**Metformin for 48 hours versus untreated in whole young adult Caenorhabditis elegans**

Young adult wild-type C. elegans were kept with or without metformin for 48 hours and whole-worm proteins were compared by data-independent acquisition mass spectrometry. Metformin is a type 2 diabetes drug that mildly inhibits mitochondrial respiration, activates the energy sensor AMPK, and extends worm life span when given from young adulthood.

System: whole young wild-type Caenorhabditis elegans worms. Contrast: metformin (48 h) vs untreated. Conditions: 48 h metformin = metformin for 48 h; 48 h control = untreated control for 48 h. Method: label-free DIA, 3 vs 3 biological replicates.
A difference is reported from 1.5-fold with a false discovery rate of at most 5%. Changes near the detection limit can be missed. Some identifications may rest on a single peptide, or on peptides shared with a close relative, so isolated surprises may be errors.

Of 4259 proteins tested, 1 was higher and none lower in “48 h metformin” than in “48 h control”.

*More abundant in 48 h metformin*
{"Gene name": "argk-1", "Description": "arginine kinase", "Fold": "19x"}

Arginine kinase argk-1 rose strongly with metformin. Arginine kinase is the invertebrate counterpart of creatine kinase, using phosphoarginine to buffer ATP levels, which fits a drug that challenges cellular energy supply.